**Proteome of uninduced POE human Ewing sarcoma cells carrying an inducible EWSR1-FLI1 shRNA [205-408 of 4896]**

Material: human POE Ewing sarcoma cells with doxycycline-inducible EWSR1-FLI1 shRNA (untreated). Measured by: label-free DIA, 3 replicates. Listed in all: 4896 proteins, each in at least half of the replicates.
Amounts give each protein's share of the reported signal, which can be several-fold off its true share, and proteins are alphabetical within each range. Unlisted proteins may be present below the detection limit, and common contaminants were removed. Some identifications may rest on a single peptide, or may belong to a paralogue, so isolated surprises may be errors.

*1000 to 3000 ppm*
DBN1
RPS17
RTN4
SSB

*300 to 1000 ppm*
AARS1
ACO2
ACTN4
ACTR2
ACTR3
ALDH2
ALYREF
ANP32B
ANXA1
ANXA2
AP2A1
ARHGDIA
ATP2A2
BASP1
BTF3
CACYBP
CALM1
CAP1
CAPRIN1
CAPZA1
CAPZB
CAV1
CD99
CERT1
CHRD
CKAP5
CLIC4
CNN2
COPB1
COPB2
COPG1
CSDE1
CTPS1
CTSD
DARS1
DCTN1
DDB1
DDOST
DDX17
DDX6
DGAT1
DHX15
DNM1L
EEF1A1
EEF1B2
EFTUD2
EIF3D
EIF3G
EIF4A3
EIF4B
EIF4G1
EIF5A
ERP29
ESYT1
FLNB
FN1
FUS
FYN
G3BP1
GARS1
GDI1
GFPT1
GLG1
GMPS
GPI
GSN
GTF2I
HADHA
HDGF
HNRNPA0
HNRNPA1
HNRNPA3
HNRNPF
HNRNPH1
HNRNPR
HNRNPUL2
HSP90AB2P
HSP90AB4P
IDH2
IMMT
IPO7
KHSRP
KIF5B
KPNA2
LARP1
LMAN1
LMBRD1
LMNA
LMNB2
LONP1
LRRC59
LTA4H
MAGEE1
MAP1B
MAPRE1
MAPT
MARS1
MAT2A
MCM2
MCM3
MCM4
MCM5
MCM6
MCM7
MDH1
METAP2
MTHFD1
NAA15
NES
NUDC
PARK7
PCNA
PFAS
PFKM
PFKP
PLEC
PPP2R1A
PRDX2
PRDX3
PRPF19
PSMA1
PSMD2
PTGES3
PTMA
PUF60
RAB7A
RANBP1
RANGAP1
RARS1
RNH1
RPL10
RPL10A
RPL11
RPL13A
RPL14
RPL15
RPL17
RPL18A
RPL19
RPL22
RPL27
RPL27A
RPL30
RPL31
RPL36
RPN2
RPS11
RPS13
RPS15A
RPS16
RPS19
RPS23
RPS25
RPS5
RPS7
RPS9
SART3
SCEL
SEC31A
SET
SF3B1
SF3B3
SHMT2
SLC12A2
SLC25A3
SMC1A
SNRPD2
SPTAN1
SPTBN1
SRRT
SRSF1
STRAP
SYNCRIP
TALDO1
TBL3
TNPO1
TPR
TRIM25
TRIM4
TUBA1C
TUBB2A
TUBB3
TUBB4B
TUBB6
TXNRD1
U2AF2
UBA2
UBR4
UCHL1
UGGT1
UPF1
URB1
USO1
USP14
UTRN
VCL
VPS13A
YARS1
YWHAB
YWHAH